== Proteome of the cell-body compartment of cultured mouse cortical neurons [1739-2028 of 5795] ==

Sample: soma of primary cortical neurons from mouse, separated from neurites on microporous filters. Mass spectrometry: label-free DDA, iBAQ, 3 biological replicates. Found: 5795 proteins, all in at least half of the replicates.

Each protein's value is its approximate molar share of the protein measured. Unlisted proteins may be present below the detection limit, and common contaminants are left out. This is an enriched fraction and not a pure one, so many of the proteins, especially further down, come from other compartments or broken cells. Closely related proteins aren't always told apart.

1739. Polr2h – DNA-directed RNA polymerases I, II, and III subunit RPABC3	82 ppm, known location: nucleus and nucleolus
1740. Snap29 – Synaptosomal-associated protein 29	82 ppm, known location: cytoplasm and Golgi
1741. Vps25 – Vacuolar protein-sorting-associated protein 25	81 ppm, known location: cytoplasm and endosome membrane
1742. Map7d1 – MAP7 domain-containing protein 1	81 ppm, known location: cytoplasm and cytoskeleton
1743. Coq9 – Ubiquinone biosynthesis protein COQ9, mitochondrial	81 ppm, known location: mitochondrion
1744. Tsc22d1 – TSC22 domain family protein 1	81 ppm, known location: cytoplasm and nucleus
1745. Ankmy2 – Ankyrin repeat and MYND domain-containing protein 2	81 ppm, known location: cell projection and cilium
1746. Pak2 – Serine/threonine-protein kinase PAK 2	81 ppm, known location: cytoplasm and nucleus
1747. Brox – BRO1 domain-containing protein BROX	81 ppm, known location: nucleus
1748. Itm2b – Integral membrane protein 2B	81 ppm, known location: Golgi and cell membrane
1749. Mrps17 – Small ribosomal subunit protein uS17m	81 ppm, known location: mitochondrion
1750. Snrnp40 – U5 small nuclear ribonucleoprotein 40 kDa protein	80 ppm, known location: nucleus
1751. Srpk1 – SRSF protein kinase 1	80 ppm, known location: cytoplasm and nucleus
1752. Sf3b2 – Splicing factor 3B subunit 2	80 ppm, known location: nucleus
1753. Hnrnpul1 – Heterogeneous nuclear ribonucleoprotein U-like protein 1	80 ppm, known location: nucleus
1754. Slc16a2 – Monocarboxylate transporter 8	80 ppm, known location: cell membrane and apical cell membrane
1755. Tmem126a – Transmembrane protein 126A	80 ppm, known location: mitochondrion
1756. Dner – Delta and Notch-like epidermal growth factor-related receptor	80 ppm, known location: cell membrane
1757. Lnpk – Endoplasmic reticulum junction formation protein lunapark	80 ppm, known location: endoplasmic reticulum
1758. Slc6a17 – Sodium-dependent neutral amino acid transporter SLC6A17	80 ppm, known location: cytoplasmic vesicle and secretory vesicle
1759. Rnf214 – RING finger protein 214	80 ppm
1760. Lztfl1 – Leucine zipper transcription factor-like protein 1	80 ppm, known location: cytoplasm
1761. Srp54 – Signal recognition particle subunit SRP54	80 ppm, known location: nucleus and cytoplasm
1762. Lman2 – Vesicular integral-membrane protein VIP36	80 ppm, known location: Golgi
1763. Nenf – Neudesin	80 ppm, known location: secreted and extracellular space
1764. Irgq – Immunity-related GTPase family Q protein	80 ppm, known location: lysosome and cytoplasmic vesicle
1765. Prepl – Prolyl endopeptidase-like	79 ppm, known location: cytoplasm and cytosol
1766. Adissp – Adipose-secreted signaling protein	79 ppm, known location: secreted
1767. Nlgn3 – Neuroligin-3	79 ppm, known location: cell membrane and synapse
1768. Kpna6 – Importin subunit alpha-7	79 ppm, known location: cytoplasm
1769. Rtl8b – CAAX box 1 homolog A (Human)	79 ppm
1770. H1-3 – Histone H1.3	79 ppm, known location: nucleus and chromosome
1771. Pigu – GPI-anchor transamidase component PIGU	79 ppm, known location: endoplasmic reticulum
1772. Gnai3 – Guanine nucleotide-binding protein G(i) subunit alpha-3	79 ppm, known location: cytoplasm and cell membrane
1773. Slc4a10 – Sodium-driven chloride bicarbonate exchanger	79 ppm, known location: basolateral cell membrane and apical cell membrane
1774. Txndc12 – Thioredoxin domain-containing protein 12	79 ppm, known location: endoplasmic reticulum
1775. Trim46 – Tripartite motif-containing protein 46	79 ppm, known location: cell projection and axon
1776. Hras – GTPase HRas	79 ppm, known location: cell membrane and Golgi
1777. Gclm – Glutamate--cysteine ligase regulatory subunit	79 ppm
1778. Tsfm – Elongation factor Ts, mitochondrial	79 ppm, known location: mitochondrion
1779. Mtx1 – Metaxin-1	78 ppm, known location: mitochondrion
1780. Ddb1 – DNA damage-binding protein 1	78 ppm, known location: cytoplasm and nucleus
1781. Clint1 – Clathrin interactor 1	78 ppm, known location: cytoplasm and perinuclear region
1782. Pcp4l1 – Purkinje cell protein 4-like protein 1	78 ppm
1783. Aldh6a1 – Methylmalonate-semialdehyde/malonate-semialdehyde dehydrogenase [acylating], mitochondrial	78 ppm, known location: mitochondrion
1784. Pten – Phosphatidylinositol 3,4,5-trisphosphate 3-phosphatase and dual-specificity protein phosphatase PTEN	78 ppm, known location: cytoplasm and nucleus
1785. Metap1 – Methionine aminopeptidase 1	78 ppm, known location: cytoplasm
1786. Smpd3 – Sphingomyelin phosphodiesterase 3	78 ppm, known location: Golgi and cell membrane
1787. Slc1a3 – Excitatory amino acid transporter 1	78 ppm, known location: cell membrane
1788. Gsr – Glutathione reductase, mitochondrial	78 ppm, known location: mitochondrion and cytoplasm
1789. Plbd2 – Putative phospholipase B-like 2	77 ppm, known location: lysosome
1790. Cops7b – COP9 signalosome complex subunit 7b	77 ppm, known location: cytoplasm and nucleus
1791. Cuta – Protein CutA	77 ppm
1792. Chl1 – Neural cell adhesion molecule L1-like protein	77 ppm, known location: cell membrane and secreted
1793. Efhd2 – EF-hand domain-containing protein D2	77 ppm, known location: membrane raft
1794. Map4 – Microtubule-associated protein 4	77 ppm, known location: cytoplasm and cytoskeleton
1795. Abraxas2 – BRISC complex subunit Abraxas 2	77 ppm, known location: cytoplasm and nucleus
1796. Scp2 – Sterol carrier protein 2	76 ppm, known location: cytoplasm and peroxisome
1797. Tbcd – Tubulin-specific chaperone D	76 ppm, known location: cell junction and tight junction
1798. Cisd2 – CDGSH iron-sulfur domain-containing protein 2	76 ppm, known location: endoplasmic reticulum and mitochondrion
1799. Nptxr – Neuronal pentraxin receptor	76 ppm, known location: membrane
1800. Timm22 – Mitochondrial import inner membrane translocase subunit Tim22	76 ppm, known location: mitochondrion
1801. Nipa1 – Magnesium transporter NIPA1	76 ppm, known location: cell membrane and early endosome
1802. Ap1s1 – AP-1 complex subunit sigma-1A	75 ppm, known location: Golgi and cytoplasmic vesicle membrane
1803. Mfn2 – Mitofusin-2	75 ppm, known location: mitochondrion
1804. Exoc3 – Exocyst complex component 3	75 ppm, known location: cytoplasm and perinuclear region
1805. Vps51 – Vacuolar protein sorting-associated protein 51 homolog	75 ppm, known location: Golgi and recycling endosome
1806. Ak2 – Adenylate kinase 2, mitochondrial	75 ppm, known location: mitochondrion
1807. Commd3 – COMM domain-containing protein 3	75 ppm, known location: cytoplasm and nucleus
1808. Nit1 – Deaminated glutathione amidase	75 ppm, known location: mitochondrion and cytoplasm
1809. Gde1 – Glycerophosphodiester phosphodiesterase 1	75 ppm, known location: cell membrane and cytoplasmic vesicle membrane
1810. Snx4 – Sorting nexin-4	75 ppm, known location: early endosome and early endosome membrane
1811. Aarsd1 – Alanyl-tRNA editing protein Aarsd1	75 ppm, known location: cytoplasm
1812. Pabpc4 – Polyadenylate-binding protein	74 ppm
1813. Mbd3 – Methyl-CpG-binding domain protein 3	74 ppm, known location: nucleus and chromosome
1814. Mthfd1l – Monofunctional C1-tetrahydrofolate synthase, mitochondrial	74 ppm, known location: mitochondrion
1815. Cpsf7 – Cleavage and polyadenylation specificity factor subunit 7	74 ppm, known location: nucleus and cytoplasm
1816. Sec11a – Signal peptidase complex catalytic subunit SEC11A	74 ppm, known location: endoplasmic reticulum
1817. Ube2z – Ubiquitin-conjugating enzyme E2 Z	74 ppm, known location: cytoplasm and nucleus
1818. Rhot1 – Mitochondrial Rho GTPase 1	74 ppm, known location: mitochondrion
1819. Elavl4 – ELAV-like protein 4	74 ppm, known location: cytoplasm and perikaryon
1820. Stt3b – Dolichyl-diphosphooligosaccharide--protein glycosyltransferase subunit STT3B	74 ppm, known location: endoplasmic reticulum
1821. Pnck – Calcium/calmodulin-dependent protein kinase type 1B	74 ppm, known location: cytoplasm and nucleus
1822. Ergic3 – Endoplasmic reticulum-Golgi intermediate compartment protein 3	74 ppm, known location: endoplasmic reticulum and Golgi
1823. Edf1 – Endothelial differentiation-related factor 1	74 ppm, known location: cytoplasm and nucleus
1824. Mrpl15 – Large ribosomal subunit protein uL15m	74 ppm, known location: mitochondrion
1825. Pde1b – Dual specificity calcium/calmodulin-dependent 3',5'-cyclic nucleotide phosphodiesterase 1B	74 ppm, known location: cytoplasm and cytosol
1826. Ppm1l – Protein phosphatase 1L	74 ppm, known location: membrane
1827. Gnl1 – Guanine nucleotide-binding protein-like 1	74 ppm
1828. Cers1 – Ceramide synthase 1	74 ppm, known location: endoplasmic reticulum
1829. Pex14 – Peroxisomal membrane protein PEX14	73 ppm, known location: peroxisome
1830. Mrps18c – Small ribosomal subunit protein bS18m	73 ppm, known location: mitochondrion
1831. Wdr13 – WD repeat-containing protein 13	73 ppm, known location: nucleus
1832. Ncam2 – Neural cell adhesion molecule 2	73 ppm, known location: cell membrane
1833. Vps4a – Vacuolar protein sorting-associated protein 4A	73 ppm, known location: late endosome membrane and midbody
1834. Znf207 – BUB3-interacting and GLEBS motif-containing protein ZNF207	73 ppm, known location: nucleus and chromosome
1835. Stx6 – Syntaxin-6	73 ppm, known location: Golgi and recycling endosome membrane
1836. Mtdh – Protein LYRIC	73 ppm, known location: endoplasmic reticulum and nucleus
1837. Scai – Protein SCAI	73 ppm, known location: membrane and nucleus
1838. Tcea1 – Transcription elongation factor A protein 1	73 ppm, known location: nucleus
1839. Asah1 – Acid ceramidase	73 ppm, known location: lysosome and secreted
1840. Usp7 – Ubiquitin carboxyl-terminal hydrolase 7	73 ppm, known location: nucleus and cytoplasm
1841. Afg3l2 – Mitochondrial inner membrane m-AAA protease component AFG3L2	73 ppm, known location: mitochondrion
1842. Ipo4 – Importin-4	72 ppm, known location: cytoplasm and nucleus
1843. Exog – Nuclease EXOG, mitochondrial	72 ppm, known location: mitochondrion
1844. Mrps14 – Small ribosomal subunit protein uS14m	72 ppm, known location: mitochondrion
1845. Letmd1 – LETM1 domain-containing protein 1	72 ppm, known location: mitochondrion and nucleus
1846. Fam241b – Protein FAM241B	72 ppm, known location: membrane
1847. Impdh2 – Inosine-5'-monophosphate dehydrogenase 2	72 ppm, known location: cytoplasm and nucleus
1848. Ctsa – Lysosomal protective protein	72 ppm, known location: lysosome
1849. Ube2v1 – Ubiquitin-conjugating enzyme E2 variant 1	72 ppm, known location: nucleus
1850. Copg2 – Coatomer subunit gamma-2	72 ppm, known location: cytoplasm and cytosol
1851. Eif2b3 – Translation initiation factor eIF2B subunit gamma	71 ppm
1852. Cops2 – COP9 signalosome complex subunit 2	71 ppm, known location: cytoplasm and nucleus
1853. Atp9a – Probable phospholipid-transporting ATPase IIA	71 ppm, known location: early endosome membrane and recycling endosome membrane
1854. Hikeshi – Protein Hikeshi	71 ppm, known location: cytoplasm and cytosol
1855. Ppif – Peptidyl-prolyl cis-trans isomerase F, mitochondrial	71 ppm, known location: mitochondrion
1856. Huwe1 – E3 ubiquitin-protein ligase HUWE1	71 ppm, known location: cytoplasm and nucleus
1857. Xpo7 – Exportin-7	71 ppm, known location: cytoplasm and nucleus
1858. Ebp – 3-beta-hydroxysteroid-Delta(8),Delta(7)-isomerase	71 ppm, found in 2 of 3, known location: endoplasmic reticulum and nucleus
1859. Prrt1 – Proline-rich transmembrane protein 1	71 ppm, known location: cell membrane and synapse
1860. Psd – PH and SEC7 domain-containing protein 1	71 ppm, known location: cell membrane and cell projection
1861. Iscu – Iron-sulfur cluster assembly enzyme ISCU	71 ppm, known location: mitochondrion
1862. Mrps10 – Small ribosomal subunit protein uS10m	71 ppm, known location: mitochondrion
1863. Fam169a – Soluble lamin-associated protein of 75 kDa	71 ppm, known location: nucleus
1864. Bcas2 – Pre-mRNA-splicing factor SPF27	71 ppm, known location: nucleus and nucleolus
1865. Fam3c – Protein FAM3C	71 ppm, known location: secreted and cytoplasmic vesicle
1866. Naa50 – N-alpha-acetyltransferase 50	71 ppm, known location: cytoplasm and nucleus
1867. Tars3 – Threonine--tRNA ligase 2, cytoplasmic	70 ppm, known location: cytoplasm and nucleus
1868. Vps45 – Vacuolar protein sorting-associated protein 45	70 ppm, known location: Golgi and endosome membrane
1869. Smu1 – WD40 repeat-containing protein SMU1	70 ppm, known location: cytoplasm and nucleus
1870. Mrpl53 – Large ribosomal subunit protein mL53	70 ppm, known location: mitochondrion
1871. Mrpl4 – Large ribosomal subunit protein uL4m	70 ppm, known location: mitochondrion
1872. Zfr – Zinc finger RNA-binding protein	70 ppm, known location: nucleus and cytoplasm
1873. Klc2 – Kinesin light chain 2	70 ppm, known location: cytoplasm and cytoskeleton
1874. Sumo1 – Small ubiquitin-related modifier 1	70 ppm, known location: nucleus and cytoplasm
1875. Ankrd46 – Ankyrin repeat domain-containing protein 46	70 ppm, known location: membrane
1876. Ttl – Tubulin--tyrosine ligase	70 ppm
1877. Coasy – Bifunctional coenzyme A synthase	70 ppm, known location: cytoplasm and mitochondrion
1878. Srrt – Serrate RNA effector molecule homolog	70 ppm, known location: nucleus and nucleoplasm
1879. Scn2b – Sodium channel regulatory subunit beta-2	69 ppm, known location: cell membrane and cell projection
1880. Ppm1a – Protein phosphatase 1A	69 ppm, known location: nucleus and cytoplasm
1881. Pmm1 – Phosphomannomutase 1	69 ppm, known location: cytoplasm
1882. Olfm1 – Noelin	69 ppm, known location: secreted and synapse
1883. Cox15 – Heme A synthase COX15	69 ppm, known location: mitochondrion
1884. Adk – Adenosine kinase	69 ppm, known location: nucleus and cytoplasm
1885. Lsm2 – U6 snRNA-associated Sm-like protein LSm2	69 ppm, known location: nucleus
1886. Lypla1 – Acyl-protein thioesterase 1	69 ppm, known location: cytoplasm and cell membrane
1887. Sugp2 – SURP and G-patch domain-containing protein 2	69 ppm, known location: nucleus
1888. Ankfy1 – Rabankyrin-5	69 ppm, known location: cytoplasm and endosome membrane
1889. Snrpa – U1 small nuclear ribonucleoprotein A	69 ppm, known location: nucleus
1890. Micu1 – Calcium uptake protein 1, mitochondrial	69 ppm, known location: mitochondrion
1891. Vac14 – Protein VAC14 homolog	69 ppm, known location: endosome membrane and microsome membrane
1892. Fhl1 – Four and a half LIM domains protein 1	69 ppm, known location: cytoplasm and nucleus
1893. Scfd1 – Sec1 family domain-containing protein 1	69 ppm, known location: cytoplasm and endoplasmic reticulum
1894. Tnik – Traf2 and NCK-interacting protein kinase	69 ppm, known location: nucleus and cytoplasm
1895. Creld1 – Protein disulfide isomerase Creld1	69 ppm, known location: membrane
1896. Cpd – Carboxypeptidase D	69 ppm, known location: cell membrane
1897. Shoc2 – Leucine-rich repeat protein SHOC-2	69 ppm, known location: cytoplasm and nucleus
1898. Snx6 – Sorting nexin-6	69 ppm, known location: early endosome membrane and cytoplasmic vesicle
1899. Nagk – N-acetyl-D-glucosamine kinase	69 ppm
1900. Rasal1 – RasGAP-activating-like protein 1	68 ppm
1901. Cul1 – Cullin-1	68 ppm
1902. Bag6 – Large proline-rich protein BAG6	68 ppm, known location: cytoplasm and cytosol
1903. Syt11 – Synaptotagmin-11	68 ppm, known location: cytoplasmic vesicle membrane and perikaryon
1904. Safb – Scaffold attachment factor B1	68 ppm, known location: nucleus
1905. Hspa13 – Heat shock 70 kDa protein 13	68 ppm, known location: microsome and endoplasmic reticulum
1906. Akap5 – A-kinase anchor protein 5	68 ppm, known location: postsynaptic recycling endosome membrane and cell projection
1907. Arhgap35 – Rho GTPase-activating protein 35	68 ppm, known location: cytoplasm and cytoskeleton
1908. Exoc5 – Exocyst complex component 5	68 ppm, known location: cytoplasm and midbody
1909. Nudt11/Nudt10 – Diphosphoinositol polyphosphate phosphohydrolase 3-beta	68 ppm, known location: cytoplasm
1910. Efnb2 – Ephrin-B2	68 ppm, known location: cell membrane and cell junction
1911. Ppm1g – Protein phosphatase 1G	68 ppm, known location: nucleus and membrane
1912. Mtmr9 – Myotubularin-related protein 9	68 ppm, known location: cytoplasm and cell projection
1913. Ssbp1 – Single-stranded DNA-binding protein, mitochondrial	67 ppm, known location: mitochondrion
1914. Neo1 – Neogenin	67 ppm, known location: cell membrane
1915. Derl1 – Derlin-1	67 ppm, known location: endoplasmic reticulum
1916. Snapin – SNARE-associated protein Snapin	67 ppm, known location: membrane and cytoplasm
1917. Picalm – Phosphatidylinositol-binding clathrin assembly protein	67 ppm, known location: cell membrane and membrane
1918. Elp3 – Elongator complex protein 3	67 ppm, known location: cytoplasm and nucleus
1919. Mrps2 – Small ribosomal subunit protein uS2m	67 ppm, known location: mitochondrion
1920. Erlec1 – Endoplasmic reticulum lectin 1	67 ppm, known location: endoplasmic reticulum
1921. Top1 – DNA topoisomerase 1	67 ppm, known location: nucleus and nucleolus
1922. Eif6 – Eukaryotic translation initiation factor 6	67 ppm, known location: cytoplasm and nucleus
1923. Golph3 – Golgi phosphoprotein 3	67 ppm, known location: Golgi and mitochondrion
1924. Kctd16 – BTB/POZ domain-containing protein KCTD16	67 ppm, known location: presynaptic cell membrane and postsynaptic cell membrane
1925. Mrps9 – Small ribosomal subunit protein uS9m	67 ppm, known location: mitochondrion
1926. Skic8 – Superkiller complex protein 8	67 ppm, known location: nucleus and cytoplasm
1927. Dpm1 – Dolichol-phosphate mannosyltransferase subunit 1	66 ppm, known location: endoplasmic reticulum
1928. Kpna1 – Importin subunit alpha-5	66 ppm, known location: cytoplasm and nucleus
1929. Armcx3 – Armadillo repeat-containing X-linked protein 3	66 ppm, known location: mitochondrion and cytoplasm
1930. Mrpl10 – Large ribosomal subunit protein uL10m	66 ppm, known location: mitochondrion
1931. Pef1 – Peflin	66 ppm, known location: cytoplasm and endoplasmic reticulum
1932. Lmnb2 – Lamin-B2	66 ppm, known location: nucleus
1933. Vps37c – Vacuolar protein sorting-associated protein 37C	66 ppm, known location: late endosome membrane
1934. Serinc1 – Serine incorporator 1	66 ppm, known location: endoplasmic reticulum
1935. Tspan13 – Tetraspanin-13	66 ppm, known location: membrane
1936. Ubqln4 – Ubiquilin-4	66 ppm, known location: nucleus and cytoplasm
1937. Vps53 – Vacuolar protein sorting-associated protein 53 homolog	66 ppm, known location: Golgi and endosome membrane
1938. Erlin1 – Erlin-1	66 ppm, known location: endoplasmic reticulum
1939. Ktn1 – Kinectin	66 ppm
1940. Sst – Somatostatin	66 ppm, known location: secreted
1941. Nap1l5 – Nucleosome assembly protein 1-like 5	66 ppm, known location: nucleus
1942. Slc17a7 – Vesicular glutamate transporter 1	66 ppm, known location: cytoplasmic vesicle and secretory vesicle
1943. Aacs – Acetoacetyl-CoA synthetase	66 ppm, known location: cytoplasm and cytosol
1944. Gart – Trifunctional purine biosynthetic protein adenosine-3	66 ppm
1945. Gng12 – Guanine nucleotide-binding protein G(I)/G(S)/G(O) subunit gamma-12	66 ppm, found in 2 of 3, known location: cell membrane
1946. Arsb – Arylsulfatase B	65 ppm, known location: lysosome and cell surface
1947. Plppr3 – Phospholipid phosphatase-related protein type 3	65 ppm, known location: membrane
1948. Mrps28 – Small ribosomal subunit protein bS1m	65 ppm, known location: mitochondrion
1949. Bckdha – 2-oxoisovalerate dehydrogenase subunit alpha, mitochondrial	65 ppm, known location: mitochondrion
1950. Sirt2 – NAD-dependent protein deacetylase sirtuin-2	65 ppm, known location: nucleus and cytoplasm
1951. Trappc5 – Trafficking protein particle complex subunit 5	65 ppm, known location: Golgi and endoplasmic reticulum
1952. Osbpl2 – Oxysterol-binding protein-related protein 2	65 ppm, known location: cytoplasm and cytosol
1953. Kif5b – Kinesin-1 heavy chain	65 ppm, known location: cytoplasm and cytoskeleton
1954. Mest – Mesoderm-specific transcript protein	65 ppm, known location: endoplasmic reticulum
1955. Wdr18 – WD repeat-containing protein 18	65 ppm, known location: nucleus and nucleolus
1956. Snf8 – Vacuolar-sorting protein SNF8	65 ppm, known location: cytoplasm and endosome membrane
1957. Spcs3 – Signal peptidase complex subunit 3	65 ppm, known location: endoplasmic reticulum
1958. Kif3b – Kinesin-like protein KIF3B	65 ppm, known location: cytoplasm and cytoskeleton
1959. Akr1e2 – 1,5-anhydro-D-fructose reductase	64 ppm, known location: cytoplasm
1960. Rpl9 – Large ribosomal subunit protein uL6	64 ppm, known location: cytoplasm
1961. Sqstm1 – Sequestosome-1	64 ppm, known location: cytoplasmic vesicle and autophagosome
1962. Twf2 – Twinfilin-2	64 ppm, known location: cytoplasm and cytoskeleton
1963. Mrps30 – Large ribosomal subunit protein mL65	64 ppm, known location: mitochondrion
1964. Ero1a – ERO1-like protein alpha	64 ppm, known location: endoplasmic reticulum and Golgi
1965. Mmab – Corrinoid adenosyltransferase MMAB	64 ppm, known location: mitochondrion
1966. Jagn1 – Protein jagunal homolog 1	64 ppm, known location: endoplasmic reticulum
1967. Fahd1 – Oxaloacetate tautomerase FAHD1, mitochondrial	64 ppm, known location: mitochondrion and cytoplasm
1968. Stxbp5 – Syntaxin-binding protein 5	64 ppm, known location: cytoplasm and cell membrane
1969. Tmem263 – Transmembrane protein 263	64 ppm, known location: membrane
1970. Nit2 – Omega-amidase NIT2	64 ppm, known location: cytoplasm
1971. Ptprs – Receptor-type tyrosine-protein phosphatase S	64 ppm, known location: cell membrane and cell projection
1972. Slc2a1 – Solute carrier family 2, facilitated glucose transporter member 1	63 ppm, known location: cell membrane and photoreceptor inner segment
1973. Pdcd6ip – Programmed cell death 6-interacting protein	63 ppm, known location: cytoplasm and cytosol
1974. Aktip – AKT-interacting protein	63 ppm, known location: cytoplasm and cell membrane
1975. Hadh – Hydroxyacyl-coenzyme A dehydrogenase, mitochondrial	63 ppm, known location: mitochondrion and nucleus
1976. Chmp2a – Charged multivesicular body protein 2a	63 ppm, known location: late endosome membrane and cytoplasm
1977. Osbpl8 – Oxysterol-binding protein-related protein 8	63 ppm, known location: endoplasmic reticulum and nucleus
1978. Satb2 – DNA-binding protein SATB2	63 ppm, known location: nucleus
1979. Mrps35 – Small ribosomal subunit protein mS35	63 ppm, known location: mitochondrion
1980. Nnt – NAD(P) transhydrogenase, mitochondrial	63 ppm, known location: mitochondrion
1981. Sort1 – Sortilin	63 ppm, known location: Golgi and endosome membrane
1982. Arfgef3 – Brefeldin A-inhibited guanine nucleotide-exchange protein 3	63 ppm, known location: cytoplasmic vesicle and secretory vesicle
1983. Spcs2 – Signal peptidase complex subunit 2	63 ppm, known location: endoplasmic reticulum
1984. Dpp10 – Inactive dipeptidyl peptidase 10	63 ppm, known location: cell membrane
1985. Dnajb1 – DnaJ homolog subfamily B member 1	62 ppm, known location: cytoplasm and nucleus
1986. Nup62 – Nuclear pore glycoprotein p62	62 ppm, known location: nucleus and nuclear pore complex
1987. Mrps25 – Small ribosomal subunit protein mS25	62 ppm, known location: mitochondrion
1988. Haghl – Hydroxyacylglutathione hydrolase-like protein	62 ppm
1989. Acbd6 – Acyl-CoA-binding domain-containing protein 6	62 ppm, known location: cytoplasm and nucleus
1990. Elmod1 – ELMO domain-containing protein 1	62 ppm
1991. Pcca – Propionyl-CoA carboxylase alpha chain, mitochondrial	62 ppm, known location: mitochondrion
1992. Mrpl22 – Large ribosomal subunit protein uL22m	62 ppm, known location: mitochondrion
1993. Trnt1 – CCA tRNA nucleotidyltransferase 1, mitochondrial	62 ppm, known location: mitochondrion and cytoplasm
1994. Scg3 – Secretogranin-3	62 ppm, known location: cytoplasmic vesicle and secretory vesicle
1995. Nmral1 – NmrA-like family domain-containing protein 1	62 ppm, known location: cytoplasm and perinuclear region
1996. Synj2bp – Synaptojanin-2-binding protein	62 ppm, known location: mitochondrion and cytoplasm
1997. Chchd3 – MICOS complex subunit Mic19	62 ppm, known location: mitochondrion and cytoplasm
1998. Arfgap1 – ADP-ribosylation factor GTPase-activating protein 1	62 ppm, known location: cytoplasm and Golgi
1999. Dnajc7 – DnaJ homolog subfamily C member 7	62 ppm, known location: cytoplasm and nucleus
2000. Gcn1 – Stalled ribosome sensor GCN1	62 ppm, known location: cytoplasm
2001. Crkl – Crk-like protein	62 ppm
2002. Sf3a2 – Splicing factor 3A subunit 2	62 ppm, known location: nucleus
2003. Mrpl50 – Large ribosomal subunit protein mL50	62 ppm, known location: mitochondrion
2004. Prkab2 – 5'-AMP-activated protein kinase subunit beta-2	62 ppm
2005. Ttc9b – Tetratricopeptide repeat protein 9B	62 ppm
2006. Clasp1 – CLIP-associating protein 1	61 ppm, known location: cytoplasm and cytoskeleton
2007. Ctps1 – CTP synthase 1	61 ppm, known location: cytoplasm and cytosol
2008. Chmp7 – Charged multivesicular body protein 7	61 ppm, known location: cytoplasm and nucleus
2009. Ubl7 – Ubiquitin-like protein 7	61 ppm
2010. Taco1 – Translational activator of cytochrome c oxidase 1	61 ppm, known location: mitochondrion
2011. Nufip2 – FMR1-interacting protein NUFIP2	61 ppm, known location: nucleus and cytoplasm
2012. Hspa1a/Hspa1b – Heat shock 70 kDa protein 1A	61 ppm, known location: cytoplasm and nucleus
2013. Sephs1 – Selenide, water dikinase 1	61 ppm, known location: cell membrane and nucleus
2014. Cyb5b – Cytochrome b5 type B	61 ppm, known location: mitochondrion
2015. Tpm4 – Tropomyosin alpha-4 chain	61 ppm, known location: cytoplasm and cytoskeleton
2016. Grin2b – Glutamate receptor ionotropic, NMDA 2B	61 ppm, known location: cell membrane and postsynaptic cell membrane
2017. Gucy1a2 – Guanylate cyclase soluble subunit alpha-2	61 ppm
2018. Acaca – Acetyl-CoA carboxylase 1	61 ppm, known location: cytoplasm and cytosol
2019. Tra2a – Transformer-2 protein homolog alpha	60 ppm, known location: nucleus
2020. Tmco1 – Calcium load-activated calcium channel	60 ppm, known location: endoplasmic reticulum and Golgi
2021. Diras1 – GTP-binding protein Di-Ras1	60 ppm, known location: cell membrane
2022. Txnrd1 – Thioredoxin reductase 1, cytoplasmic	60 ppm, known location: cytoplasm
2023. Anxa5 – Annexin A5	60 ppm
2024. Rdh14 – Retinol dehydrogenase 14	60 ppm
2025. Selenot – Thioredoxin reductase-like selenoprotein T	60 ppm, known location: endoplasmic reticulum
2026. Aldh4a1 – Delta-1-pyrroline-5-carboxylate dehydrogenase, mitochondrial	60 ppm, known location: mitochondrion
2027. Chmp6 – Charged multivesicular body protein 6	60 ppm, known location: endomembrane system and endosome membrane
2028. Chmp3 – Charged multivesicular body protein 3	60 ppm, known location: cytoplasm and cytosol